# Bub1 (BUB1 mitotic checkpoint serine/threonine kinase), Rattus norvegicus

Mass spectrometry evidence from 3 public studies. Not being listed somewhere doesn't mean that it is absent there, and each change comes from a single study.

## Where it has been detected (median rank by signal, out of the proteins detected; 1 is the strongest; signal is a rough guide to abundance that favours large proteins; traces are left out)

• heart primordium; no. 3200 of 7200 (1 study)
• INS-1 cells; no. 3100 of 5000 (1 study)
• primitive heart tube; no. 4100 of 7100 (1 study)

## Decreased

• thapsigargin 200 nM (16 h) vs untreated [rat INS-1E insulinoma cells]: 1.5-fold (n=2)
• thapsigargin 200 nM (24 h) vs untreated [rat INS-1E insulinoma cells]: 1.4-fold (n=2)